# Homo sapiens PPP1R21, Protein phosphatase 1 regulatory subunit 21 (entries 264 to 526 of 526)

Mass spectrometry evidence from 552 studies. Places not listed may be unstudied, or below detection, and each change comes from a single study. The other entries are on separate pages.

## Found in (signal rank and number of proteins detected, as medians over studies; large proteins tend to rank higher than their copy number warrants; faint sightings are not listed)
left atrium  rank 3000 of 5300 (1 study)
PeTa cells  rank 2500 of 3700 (1 study)
Hep3B2.1-7 cells  rank 3400 of 6600 (1 study)
A431 cells  rank 3700 of 8000 (2 studies, 3500 to 3900)
colorectal cancer organoids  rank 3300 of 6400 (1 study)
peripheral blood AML blasts  rank 3100 of 5500 (1 study)
HPAC cells  rank 3300 of 6100 (1 study)
HEK293 cells  rank 3800 of 8200 (12 studies, middle half 2700 to 5100)
pericytes (Homo sapiens with Severe acute respiratory syndrome coronavirus 2)  rank 3400 of 6500 (1 study)
Hs 578T cells  rank 3100 of 5600 (2 studies, 2500 to 3800)
VL-17A cells  rank 3300 of 6100 (1 study)
lung microvascular endothelial cells  rank 2800 of 4600 (1 study)
SEM cells  rank 3800 of 8100 (1 study)
Jurkat cells  rank 3700 of 7700 (5 studies, 1300 to 5700)
peripheral blood leukemia cells  rank 3200 of 5600 (3 studies, 3200 to 3700)
proximal tubular epithelial cells  rank 3400 of 6400 (1 study)
endothelial colony forming cells  rank 3900 of 8300 (1 study)
pericytes (Homo sapiens with Human immunodeficiency virus 1 with Severe acute respiratory syndrome coronavirus 2)  rank 3400 of 6500 (1 study)
induced pluripotent stem cells  rank 3800 of 7800 (9 studies, middle half 3400 to 4500)
carotid atherosclerotic plaque  rank 2800 of 4400 (1 study)
nasal epithelium ALI culture (Homo sapiens with Severe acute respiratory syndrome coronavirus 2)  rank 2800 of 4300 (1 study)
NT2-D1 cells  rank 3000 of 4800 (1 study)
SNU-423 cells  rank 3500 of 6600 (1 study)
HCT116 cells  rank 3500 of 6700 (10 studies, middle half 3200 to 3800)
AML cells  rank 3400 of 6300 (2 studies, 3000 to 3800)
WaGa cells (Homo sapiens with Merkel cell polyomavirus)  rank 2800 of 4200 (1 study)
cancer-associated fibroblasts  rank 3500 of 6700 (2 studies, 3100 to 4000)
dermal lymphatic endothelial cells  rank 2900 of 4600 (1 study)
induced hepatocytes  rank 3300 of 5900 (1 study)
NCI-H2030 cells  rank 3900 of 7900 (1 study)
NB1 cells  rank 4000 of 8300 (2 studies, 2900 to 5000)
transplanted colon organoids  rank 3000 of 4700 (1 study)
MV4-11 cells  rank 3700 of 7000 (4 studies, 3400 to 4500)
LP-1 cells  rank 3900 of 8100 (1 study)
Mast97 cells  rank 4100 of 8700 (1 study)
umbilical vein endothelial cells  rank 3300 of 5900 (2 studies, 2800 to 3900)
dentate gyrus  rank 3100 of 4900 (1 study)
patient-derived tumoroids  rank 3600 of 6600 (1 study)
cardiac endothelial cells  rank 4000 of 8400 (1 study)
ovarian carcinoma  rank 2900 of 4400 (1 study)
Calu-3 cells (Homo sapiens with Severe acute respiratory syndrome coronavirus 2)  rank 3800 of 7400 (3 studies, 2100 to 4500)
OPM-2 cells  rank 4000 of 8100 (1 study)
iPSC-derived endothelial cells  rank 3600 of 6700 (1 study)
SK-OV-3 cells  rank 3100 of 4800 (1 study)
pericytes  rank 3600 of 6500 (1 study)
PANC-1 cells  rank 3800 of 7200 (4 studies, 2300 to 4400)
THP-1 macrophages (Homo sapiens with Vaccinia virus)  rank 3800 of 7200 (1 study)
K562 cells  rank 3700 of 6900 (7 studies, 3000 to 5000)
exocrine pancreas  rank 3700 of 6700 (1 study)
MDA-MB-231 cells  rank 3600 of 6500 (12 studies, middle half 2300 to 4200)
melanoma  rank 3900 of 7400 (2 studies, 2700 to 5000)
liver endothelial cells  rank 4200 of 8400 (1 study)
HUVEC  rank 3900 of 7500 (4 studies, 3400 to 4500)
endothelial cells  rank 3000 of 4300 (1 study)
low-grade serous ovarian carcinoma cell lines  rank 3400 of 5500 (1 study)
kidney endothelial cells  rank 4200 of 8500 (1 study)
K029A cells  rank 3700 of 6600 (1 study)
A375 cells  rank 4200 of 8600 (2 studies, 3800 to 4600)
GAMG cells  rank 3800 of 7000 (2 studies, 3700 to 3900)
T cells  rank 3300 of 5100 (3 studies, 2200 to 3400)
HT-1080 cells  rank 4200 of 8500 (2 studies, 3800 to 4700)
nasal epithelium ALI culture  rank 3000 of 4300 (1 study)
lung endothelial cells  rank 4200 of 8500 (1 study)
U251 cells  rank 3400 of 5400 (1 study)
BT-549 cells  rank 3900 of 7200 (2 studies, 3200 to 4700)
enteroids  rank 3700 of 6300 (1 study)
HepG2 cells  rank 4100 of 7800 (11 studies, middle half 3200 to 4300)
SK-MEL-147 cells  rank 4200 of 8000 (1 study)
SKM-1 cells  rank 3600 of 6000 (1 study)
LPS141 cells  rank 3800 of 6600 (1 study)
OECM-1 cells  rank 3800 of 6700 (1 study)
hepatic stellate cells  rank 3700 of 6400 (1 study)
skin  rank 3200 of 4700 (3 studies, 2100 to 3300)
ovarian clear cell carcinoma cells  rank 3700 of 6100 (1 study)
Caco-2 cells  rank 3900 of 7100 (2 studies, 3900 to 4000)
pancreatic stroma  rank 3400 of 5300 (1 study)
urinary bladder  rank 3200 of 4600 (1 study)
breast  rank 3800 of 6600 (2 studies, 3600 to 4000)
MOLT-4 cells  rank 3500 of 5600 (2 studies)
granulosa cells  rank 3600 of 5700 (1 study)
HEL cells  rank 3500 of 5500 (1 study)
HFF-1 cells (Homo sapiens with Human betaherpesvirus 5)  rank 3400 of 5100 (1 study)
IMR-90 cells  rank 4100 of 7500 (1 study)
T47D cells  rank 3800 of 6400 (2 studies, 3100 to 4500)
NCI-H660 cells  rank 4600 of 9500 (1 study)
CD8+ CAR-T cells  rank 3800 of 6400 (1 study)
Caco-2 cells (Homo sapiens with Severe acute respiratory syndrome coronavirus 2)  rank 4100 of 7400 (1 study)
THP-1 macrophages  rank 3600 of 5600 (4 studies, 3300 to 3800)
pancreatic cancer cells  rank 4000 of 7000 (2 studies, 3300 to 4800)
bronchial epithelial cells (Homo sapiens with Severe acute respiratory syndrome-related coronavirus)  rank 3500 of 5400 (1 study)
MCF-7 cells  rank 4100 of 7400 (11 studies, middle half 3100 to 4400)
SK-BR-3 cells  rank 3600 of 5600 (1 study)
blood outgrowth endothelial cells  rank 4400 of 8300 (1 study)
intestinal organoid monolayers (Homo sapiens with microbial community)  rank 3900 of 6300 (1 study)
bronchial epithelial cells  rank 3600 of 5500 (1 study)
HEL92.1.7 cells  rank 3700 of 5800 (1 study)
intestinal epithelial cell monolayers  rank 3600 of 5500 (1 study)
aortic smooth muscle cells  rank 3600 of 5300 (1 study)
vertebra bone marrow  rank 3600 of 5400 (1 study)
HaCaT cells  rank 4500 of 8400 (3 studies, 3000 to 5800)
LNCaP cells  rank 4400 of 7700 (2 studies, 3300 to 5400)
SK-MEL-2 cells  rank 4500 of 8000 (1 study)
Calu-3 cells  rank 4300 of 7400 (2 studies, 4100 to 4400)
WM239A cells  rank 4200 of 7200 (1 study)
KG-1 cells  rank 3900 of 6000 (1 study)
interventricular septum  rank 3700 of 5400 (1 study)
OCI-AML5 cells  rank 3800 of 5900 (1 study)
HMy2.C1R cells  rank 4400 of 7700 (1 study)
H441 cells  rank 4400 of 7700 (2 studies, 4400 to 4500)
prostate cancer cells  rank 5000 of 9600 (1 study)
SD-1 cells  rank 3800 of 5700 (1 study)
brain endothelial cells  rank 4700 of 8500 (1 study)
iPSC-derived cardiomyocytes  rank 4100 of 6400 (4 studies, 3800 to 5500)
prostate cancer organoids  rank 4300 of 7100 (1 study)
Ramos cells  rank 4200 of 6700 (2 studies, 3900 to 4500)
aortic endothelial cells  rank 4800 of 8600 (1 study)
ME-1 cells  rank 3900 of 5800 (1 study)
HUVEC-CS cells  rank 4000 of 5900 (1 study)
T24 cells  rank 4500 of 7700 (2 studies, 4000 to 5100)
MOLM-13 cells  rank 4500 of 7600 (2 studies, 3700 to 5400)
GP2d cells  rank 4300 of 6700 (1 study)
cultured cancer cells  rank 4800 of 8300 (1 study)
EOL-1 cells  rank 4000 of 5900 (1 study)
skin organoid epidermis  rank 4400 of 7100 (1 study)
RKO cells  rank 4500 of 7100 (4 studies, 4100 to 4900)
HAP1 cells  rank 4500 of 7200 (3 studies, 4100 to 5300)
A549-hACE2 cells  rank 4300 of 6700 (1 study)
HCCLM3 cells  rank 4000 of 5800 (1 study)
SET-2 cells  rank 4100 of 5900 (1 study)
A549-hACE2 cells (Homo sapiens with Severe acute respiratory syndrome coronavirus 2)  rank 4400 of 6700 (1 study)
liver sinusoidal endothelial cells  rank 4400 of 6800 (1 study)
Ewing sarcoma cells  rank 4600 of 7300 (1 study)
cholangiocytes  rank 4600 of 7500 (1 study)
left ventricle  rank 4200 of 6200 (3 studies, 3400 to 4300)
DU145 cells  rank 4200 of 6000 (1 study)
sperm  rank 4500 of 6800 (2 studies, 3100 to 5800)
U-87 MG cells  rank 4800 of 7900 (2 studies, 3800 to 5800)
QBI-293 cells  rank 4600 of 7000 (1 study)
RCC4 cells  rank 4400 of 6300 (1 study)
HEK293T cells  rank 4700 of 7400 (11 studies, middle half 4200 to 4900)
choroid plexus organoids  rank 4400 of 6300 (1 study)
Huh7 cells  rank 5200 of 9000 (4 studies, 3900 to 5600)
EBC-1 cells  rank 4700 of 7100 (1 study)
thoracic aorta  rank 4600 of 6800 (1 study)
SNU-C5 cells (Homo sapiens with Escherichia coli)  rank 5400 of 9100 (1 study)
HT-29 cells  rank 5100 of 8300 (2 studies, 3600 to 6600)
BLM cells  rank 5000 of 7700 (1 study)
H460 cells  rank 4600 of 6500 (1 study)
MFM223 and MDA-MB-231 cells  rank 4700 of 6900 (1 study)
GSC456 glioblastoma stem cells  rank 4800 of 7000 (1 study)
MCF10A cells  rank 5300 of 8400 (2 studies, 4900 to 5800)
SNU-C5 cells  rank 5200 of 8000 (1 study)
Flp-In T-REx 293 cells  rank 5400 of 8300 (1 study)
293T cells  rank 5200 of 7600 (1 study)
gastric cancer cell lines  rank 5200 of 7500 (1 study)
Huh7 cells (Homo sapiens with Severe acute respiratory syndrome coronavirus 2)  rank 5300 of 7600 (1 study)
HEK293 Flp-In cells  rank 5700 of 8400 (1 study)

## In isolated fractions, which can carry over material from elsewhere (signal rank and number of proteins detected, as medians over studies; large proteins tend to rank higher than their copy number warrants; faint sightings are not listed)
aorta, anion exchange late peak  rank 260 of 1700 (1 study)
aorta, whole extract  rank 320 of 2000 (1 study)
fibroblasts, organelles (Homo sapiens with Murine respirovirus)  rank 970 of 6700 (1 study)
fibroblasts, organelles  rank 1000 of 6700 (1 study)
cerebral cortex, synaptoneurosomes  rank 1300 of 5400 (1 study)

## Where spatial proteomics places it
cytosol, including cytoskeleton (UniProt gives early endosome)  HCC827 cells, NCI-H322 cells, U251 cells

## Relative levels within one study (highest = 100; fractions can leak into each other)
pleura cancer cell lines 100, thyroid cancer cells 85, kidney cancer cell lines 71, haematopoietic and lymphoid cancer cell lines 69, down to bone cancer cell lines 38
induced pluripotent stem cells 100, HT-29 cells 76, RKO cells 47
MM1 cells 100, OCI-AML3 cells 70, SKM-1 cells 53, MOLM-13 cells 50, down to HL-60 cells 14
COR-L24 cells 100, TT cells 75, SU.86.86 cells 56, KYSE-270 cells 49
HUVEC 100, iPSC-derived endothelial cells 85, induced pluripotent stem cells 33
SNU-182 cells 100, HuH-6 cells 87, SNU-387 cells 82, HLF cells 76, down to HuH-1 cells 35
MCF7 cells 100, A431 cells 93, NCI-H2030 cells 92, SK-MEL-147 cells 75, down to NCI-H1975 cells 26
MIA PaCa-2 cells 100, PANC-1 cells 93, Panc 10.05 cells 93, SW1990 cells 82, down to HPAC cells 50
SNU-182 cells 100, Huh-6 cells 87, SNU-387 cells 82, HLF cells 76, down to HuH-1 cells 35
fractions of aorta: anion exchange late peak 100, whole extract 88, heparin cation exchange peak 22

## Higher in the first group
PR8 virus with NS1 F103/M106 infection vs mock, in human A549 cells: 1.9-fold (n=6)
SARS-CoV-2 infection (24 h) vs mock, in human Calu-3 cells: 1.4-fold (n=3)
cortical organoids (IDMA medium) vs undifferentiated iPSCs, in 10-week cortical organoids differentiated from human induced pluripotent stem cells vs human induced pluripotent stem cells (UCLiOO017-A-1 line): 5.7-fold (n=3)
cortical organoids (BrainPhys medium) vs undifferentiated iPSCs, in 10-week cortical organoids differentiated from human induced pluripotent stem cells vs human induced pluripotent stem cells (UCLiOO017-A-1 line): 4.8-fold (n=3)
14 days of differentiation (PBS) vs undifferentiated, in human neural stem cells differentiated in culture for 14 days vs human neural stem cells in culture: 1.6-fold (n=3)
embryoid body differentiation vs undifferentiated stem cells, in embryoid bodies differentiated from human HS980 embryonic stem cells vs human HS980 embryonic stem cells: 1.5-fold (n=3)
Barrett's esophagus vs normal esophagus, in esophageal biopsies from humans: 4-fold (n=5)
5 µM FRB44 vs untreated, in patient-derived GNS166 glioma stem cells cultured as adherent neural stem cell cultures: 1.8-fold (n=4)
5 µM FRB56 vs untreated, in patient-derived GNS166 glioma stem cells cultured as adherent neural stem cell cultures: 1.9-fold (n=4)
chronic heat stress 39 °C for 4 days vs 37 °C, Hsp90α knockout, in human HEK293T cells: 1.6-fold (n=3)
chronic heat stress 39 °C for 4 days vs 37 °C, Hsp90β knockout, in human HEK293T cells: 1.9-fold (n=3)
ionizing radiation-induced senescence vs proliferating cells, in human hTERT RPE-1 retinal pigment epithelial cells: 1.8-fold (n=4)
Ngn2-induced neurons (18 days) vs hiPSCs, in human hiPSC-derived Ngn2-induced neurons vs human hiPSCs: 3.3-fold (n=2)
day 4 vs day 0 of neuronal differentiation, in H9 human embryonic stem cells differentiating into induced neurons by NGN2 induction: 1.4-fold (n=2)
day 6 vs day 0 of neuronal differentiation, in H9 human embryonic stem cells differentiating into induced neurons by NGN2 induction: 1.5-fold (n=2)
day 8 vs day 0 of neuronal differentiation, in H9 human embryonic stem cells differentiating into induced neurons by NGN2 induction: 1.7-fold (n=2)
day 10 vs day 0 of neuronal differentiation, in H9 human embryonic stem cells differentiating into induced neurons by NGN2 induction: 1.9-fold (n=2)
day 12 vs day 0 of neuronal differentiation, in H9 human embryonic stem cells differentiating into induced neurons by NGN2 induction: 1.9-fold (n=2)
9 days of differentiation vs undifferentiated iPSCs, in human iPSC-derived NGN2-induced glial-free excitatory neurons (igNeurons) differentiated from iPSCs: 4.8-fold (n=3)
day 40 neurons vs undifferentiated iPSCs, in human iPSC-derived NGN2-induced glial-free excitatory neurons (igNeurons) differentiated from iPSCs: 5.3-fold (n=3)
day 7 of neuronal induction vs undifferentiated iPSCs, in human iPSC-derived cells carrying doxycycline-inducible NGN2, cultured feeder-free: 3-fold (n=3)
day 14 of neuronal induction vs undifferentiated iPSCs, in human iPSC-derived cells carrying doxycycline-inducible NGN2, cultured feeder-free: 2.8-fold (n=3)
iPSC-derived endothelial cells (day 21) vs undifferentiated iPSCs, in human iPSC-derived endothelial cells vs human induced pluripotent stem cells: 2.7-fold (n=3)
day 7 of neuronal differentiation vs undifferentiated iPSCs, in human KOLF2.1J iPSCs differentiated into neurons in culture: 2.3-fold (n=5)
day 10 of neuronal differentiation vs undifferentiated iPSCs, in human KOLF2.1J iPSCs differentiated into neurons in culture: 3.4-fold (n=5)
day 14 of neuronal differentiation vs undifferentiated iPSCs, in human KOLF2.1J iPSCs differentiated into neurons in culture: 4-fold (n=5)
day 21 of neuronal differentiation vs undifferentiated iPSCs, in human KOLF2.1J iPSCs differentiated into neurons in culture: 4.5-fold (n=5)
day 28 of neuronal differentiation vs undifferentiated iPSCs, in human KOLF2.1J iPSCs differentiated into neurons in culture: 4.5-fold (n=5)
day 5 vs day 0 of doxycycline-induced NGN3 differentiation, in human NGN3-inducible iPSC-derived neurons (NGN3m line) differentiated in culture: 2.2-fold (n=3)
day 5 vs day 3 of doxycycline-induced NGN3 differentiation, in human NGN3-inducible iPSC-derived neurons (NGN3m line) differentiated in culture: 1.7-fold (n=3)
day 4 of differentiation vs day 0 iPSCs, in human Ff-I01 iPSCs differentiated into hepatocyte-like cells in 2D culture: 1.4-fold (n=2)
differentiation day 4 (96 h) vs proliferating myoblasts (day -1), in immortalized human KM155C25 skeletal muscle satellite cells: 1.4-fold (n=3)
STARD7 shRNA knockdown vs control shRNA, in human MCF7 breast cancer cells: 1.6-fold (n=3)
cisplatin-resistant vs cisplatin-sensitive, in human MDA-MB-231 triple-negative breast cancer cells: 1.5-fold (n=3)
palbociclib (7 days) vs DMSO, in serum-containing medium, in human MDA-MB-231 breast cancer cells: 1.5-fold (n=2)
palbociclib (7 days) vs DMSO, serum-free medium for the last 24 h, in human MDA-MB-231 breast cancer cells: 1.5-fold (n=3)
5 uM brequinar (7 days) vs DMSO, in human PaTu-8902 pancreatic cancer cells: 1.5-fold (n=3)
PC3 prostate cancer cells vs benign RWPE-1 cells, both in MEM, in human PC3 prostate cancer cells vs human RWPE-1 benign prostate epithelial cells: 1.6-fold (n=3)
day 3 vs day 0 of neuronal induction, 2D culture, in human ReNcell neural stem cells differentiated into neurons: 1.8-fold (n=2)
day 8 vs day 0 of neuronal induction, 2D culture, in human ReNcell neural stem cells differentiated into neurons: 2.3-fold (n=2)
day 18 vs day 0 of neuronal induction, 2D culture, in human ReNcell neural stem cells differentiated into neurons: 2.1-fold (n=2)
day 3 vs day 0 of neuronal induction, 3D culture, in human ReNcell neural stem cells differentiated into neurons: 1.4-fold (n=2)
day 8 vs day 0 of neuronal induction, 3D culture, in human ReNcell neural stem cells differentiated into neurons: 1.4-fold (n=2)
differentiated vs undifferentiated, wild type, in human SH-SY5Y neuroblastoma cells: 4.1-fold (n=3)
differentiation for 10 days vs undifferentiated, wild type, in human SH-SY5Y neuroblastoma cells: 1.8-fold (n=3)
CKD stage 5 vs healthy controls, in urine of adult people: 5.7-fold (n=6)

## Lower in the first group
CR-1-31-B (10 nM, 36 h) vs DMSO, in human A375 melanoma cells: 1.9-fold (n=4)
NS1 G184R vs NS1 G184 virus (dsRNA-binding mutant, F103/M106 background), in human A549 cells: quantified only in dsRBD mutant FM G184 (n=6)
EBV infection (2 days) vs uninfected, in primary B cells isolated from human peripheral blood and cultured: 1.8-fold (n=3)
EBV infection (4 days) vs uninfected, in primary B cells isolated from human peripheral blood and cultured: 2-fold (n=3)
EBV infection (7 days) vs uninfected, in primary B cells isolated from human peripheral blood and cultured: 1.6-fold (n=3)
EBV infection (14 days) vs uninfected, in primary B cells isolated from human peripheral blood and cultured: 1.4-fold (n=3)
EBV infection (28 days) vs uninfected, in primary B cells isolated from human peripheral blood and cultured: 1.5-fold (n=3)
STBD1 siRNA knockdown vs control siRNA, in human clear cell renal cell carcinoma (ccRCC) cell line cells: 1.7-fold (n=3)
neoplastic parenchyma vs histologically healthy acinar parenchyma, in microdissected parenchymal regions of pancreas from pancreatic ductal adenocarcinoma patients: 4.6-fold (n=9)
CB039 (24 h) vs DMSO, in human HCT-116 colon cancer cells: 2-fold (n=4)
indisulam (24 h) vs DMSO, in human HCT116 cells: 1.9-fold (n=6)
CerS6-Flag transfection vs empty vector, in human HEK293T cells: 1.7-fold (n=4)
narciclasine (24 h) vs DMSO, in human HMC3 microglial cells: 1.6-fold (n=3)
RSL3 vs vehicle (DMSO), in human HT-1080 fibrosarcoma cells: 1.3-fold (n=3)
iPSC 201B7 vs parental dermal fibroblasts, in human induced pluripotent stem cells 201B7 vs human dermal fibroblasts HDF1388 in culture: 3-fold (n=3)
day 7 of differentiation vs day 0 iPSCs, in human Ff-I01 iPSCs differentiated into hepatocyte-like cells in 2D culture: 1.6-fold (n=3)
day 9 of differentiation vs day 0 iPSCs, in human Ff-I01 iPSCs differentiated into hepatocyte-like cells in 2D culture: 1.4-fold (n=3)
erdafitinib-resistant vs parental, in human JMSU1 bladder cancer cells: 1.5-fold (n=3)
chronic BRAF-inhibitor resistant vs parental, both DMSO-treated, in human K029A melanoma cells: 1.3-fold (n=3)
M1 polarization (LPS + IFN-gamma) vs M2 polarization (IL-4 + IL-13), in in vitro polarized macrophages derived from blood monocytes of healthy donors: 1.6-fold (n=3)
10-fold excess cysteine vs complete medium (24 h), in human SKBR3 cells: 2.1-fold (n=3)

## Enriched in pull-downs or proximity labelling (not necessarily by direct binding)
AFG3L2 E408Q-His pull-down vs cells without His-tagged bait, in anti-His pull-downs from human HEK293T Flp-In T-REx cells after DSP cross-linking and digitonin lysis: 2.5-fold (n=4)
p53 pull-down vs IgG control, in starvation medium, in anti-p53 (DO1) RIME pull-downs from nuclei of human HepG2 cells: quantified only in p53 starvation (n=3)
probe XO44 (2 µM, 1 h) vs DMSO, in probe-labelled proteins enriched by NeutrAvidin pull-down from human Jurkat cells: 8.5-fold (n=3)
probe 5a (2 µM, 1 h) vs DMSO, in probe-labelled proteins enriched by NeutrAvidin pull-down from human Jurkat cells: 9-fold (n=3)
probe 5c (2 µM, 1 h) vs DMSO, in probe-labelled proteins enriched by NeutrAvidin pull-down from human Jurkat cells: 18-fold (n=3)

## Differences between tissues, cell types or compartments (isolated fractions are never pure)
heparin cation exchange peak vs protein extract, in guanidine-HCl extracts of thoracic aortic aneurysm tissue from patients: 4-fold lower (n=4)
nucleus vs cytosol, resting cells, in Homo sapiens CD4+ T cells: 3.4-fold lower (n=3)
membrane/organelle fraction vs cytosol, resting cells, in Homo sapiens CD4+ T cells: 2.8-fold lower (n=3)
isolated cerebral vessels vs bulk cortical tissue, in cortical brain tissue of healthy adult humans: 3.7-fold lower (n=4)
fibroblasts vs iPSCs, in Homo sapiens: 1.6-fold higher (n=3)
foreskin fibroblasts vs H9 embryonic stem cells, in Homo sapiens: 1.4-fold higher (n=3)
foreskin fibroblasts vs HS980 embryonic stem cells, in Homo sapiens: 1.5-fold higher (n=3)
HLE cells vs PH5CH hepatocytes, in Homo sapiens: 1.6-fold higher (n=3)
HT-29 cells vs iPSCs, in Homo sapiens: 1.3-fold lower (n=3)
HUVECs vs iPSCs, in Homo sapiens: 3-fold higher (n=3)
hSYN1::dTomato+ neurons vs SOX2::EGFP+ progenitors at day 60, in Homo sapiens: 1.3-fold higher (n=3)
hSYN1::dTomato+ neurons vs SOX2::EGFP+ progenitors at day 90, in Homo sapiens: 1.3-fold higher (n=3)
hSYN1::dTomato+ neurons vs SOX2::EGFP+ progenitors at day 120, in Homo sapiens: 1.4-fold higher (n=3)
islets vs exocrine tissue, non-pregnant, in Homo sapiens: 1.7-fold higher (n=6)
RKO cells vs iPSCs, in Homo sapiens: 2.1-fold lower (n=3)

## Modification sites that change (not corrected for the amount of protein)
S101 phosphorylation (Q6ZMI0): vvDD-IL2 vaccinia virus infection vs mock, in human PANC-1 pancreatic carcinoma cells: 1.5-fold higher (n=4)
S101 phosphorylation (Q6ZMI0): DYRK1B-SFB overexpression (doxycycline, 36 h) vs DYRK1B control line, in human RPE1 epithelial cells: 1.5-fold lower (n=2)
S101 phosphorylation (Q6ZMI0): SP600125 (10 µM, 48 h) vs DMSO, in human U2OS cells: 1.4-fold lower (n=3)